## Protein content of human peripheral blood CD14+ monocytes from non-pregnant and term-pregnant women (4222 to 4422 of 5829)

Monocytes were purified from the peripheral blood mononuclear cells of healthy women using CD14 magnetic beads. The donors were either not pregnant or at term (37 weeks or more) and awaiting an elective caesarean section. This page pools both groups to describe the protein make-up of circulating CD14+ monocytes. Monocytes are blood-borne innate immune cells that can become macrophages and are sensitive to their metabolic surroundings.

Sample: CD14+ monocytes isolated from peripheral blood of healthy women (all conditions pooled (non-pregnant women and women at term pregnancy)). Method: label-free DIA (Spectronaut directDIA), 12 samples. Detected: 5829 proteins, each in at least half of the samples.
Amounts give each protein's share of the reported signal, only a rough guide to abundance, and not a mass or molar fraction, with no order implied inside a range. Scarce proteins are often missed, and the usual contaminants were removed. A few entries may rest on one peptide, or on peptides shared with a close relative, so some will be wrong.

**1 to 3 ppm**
  A2ML1
  AAMDC
  AARSD1
  ACAD8
  ACY1
  AHCTF1
  ALKBH5
  APP
  ARID2
  ARL6IP4
  ATP5F1E/ATP5F1EP2
  BCAP29
  BOD1L1
  BOP1
  BRD8
  BYSL
  CCNL1
  CD109
  CD40
  CD99
  CDC16
  CENPA
  CEP128
  CETN2
  CFDP1
  CHCHD1
  CHD1
  CHD1L
  CHI3L1
  CMBL
  CMC2
  COG1
  COQ10B
  CX3CR1
  CYBRD1
  DCAF11
  DCUN1D5
  DENND5B
  DHTKD1
  DNMBP
  DUS3L
  DYM
  ELP6
  ENPP4
  ERI1
  FAAH
  FAM241A
  FAR1
  FAU
  FCER1G
  FLI1
  FOLR2
  FRMPD1
  GCSH
  GGA2
  GLRX5
  GNPNAT1
  GOLM1
  GP9
  GPAT4
  GPR89A/GPR89B
  GPSM3
  GSTM2
  GTF2B
  GXYLT1
  H2AZ2
  HDHD3
  HELZ2
  HEXIM1
  HIF1AN
  HS2ST1
  HSDL1
  HYCC1
  IGHM
  IGKV1D-33
  INTS14
  INTS4
  INTS9
  ITGA2
  JAK2
  JPT2
  KDELR1
  KIF1B
  KLC4
  KRTCAP2
  LEPROTL1
  LGALSL
  LGMN
  LIMD1
  LIN54
  LIN7A
  LRCH3
  LRMDA
  MAP3K6
  MAPKAP1
  MED15
  METTL16
  MFN1
  MMAA
  MPIG6B
  MRPL16
  MRPL34
  MRPL55
  MRPS30
  MSRB3
  MTMR10
  MTRES1
  MVB12A
  NACC1
  NCOR1
  NDUFAB1
  NECAP1
  NELFE
  NFU1
  NISCH
  NMRAL1
  NPM3
  NRGN
  NSMCE1
  P2RX7
  PGM2L1
  PHACTR2
  PHF14
  PIEZO1
  PNO1
  POLR1D
  POLR2I
  PPCDC
  PRG2
  PRKAB1
  PUM1
  QPCT
  RAD9A
  RBM22
  RBM28
  RBM6
  RBM7
  REXO2
  RGPD8/RGPD5
  RNF167
  RPS10P5
  S1PR4
  SAAL1
  SAP30
  SEC61A2
  SETD1A
  SFSWAP
  SLC35A1
  SLC35A3
  SLC36A1
  SLC43A3
  SLC4A2
  SLC6A6
  SLC8A1
  SMAD3
  SMARCD1
  SMG1
  SMG8
  SNUPN
  SOWAHD
  SPATA13
  SSNA1
  SUGP1
  SUN1
  SUPV3L1
  TAF6
  TBCK
  TBL3
  TBP
  TECPR1
  TECTA
  THG1L
  TOP1MT
  TOR2A
  TPPP3
  TRAFD1
  TRIM38
  TRIM65
  TRIO
  TSC1
  TSTD1
  TTC19
  TTC7A
  UBL4A
  UBQLN4
  UBR5
  USP19
  UTP15
  VMA22
  VPS37B
  VTI1A
  WDR75
  XXYLT1
  YIPF3
  YTHDF1
  YY1
  ZFAND6
  ZFYVE1
  ZFYVE26
  ZMYND8
  ZNFX1